Title: BT_3246 (Polysaccharide deacetylase), Bacteroides thetaiotaomicron [Q8A2Q9]

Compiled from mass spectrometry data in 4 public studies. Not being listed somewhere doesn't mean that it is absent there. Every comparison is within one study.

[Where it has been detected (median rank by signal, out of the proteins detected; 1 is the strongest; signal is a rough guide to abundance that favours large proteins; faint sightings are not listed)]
- cultured cells: rank 1100 of 2000 (1 study)
- cultured cells (Bacteroides thetaiotaomicron with Agathobacter rectalis): rank 1200 of 2000 (1 study)

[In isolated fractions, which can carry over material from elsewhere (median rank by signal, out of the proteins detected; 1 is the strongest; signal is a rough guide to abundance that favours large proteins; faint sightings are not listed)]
- cultured cells, membranes: rank 660 of 3200 (1 study)

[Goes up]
- Bacteroides thetaiotaomicron VPI-5482 cultures in minimal medium; egg-white protein vs glucose as sole carbon source: 2.3x (n=3)

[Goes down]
- whole cells of Bacteroides thetaiotaomicron VPI-5482; rokA (glucokinase) deletion vs wild type: 1.6x (n=5)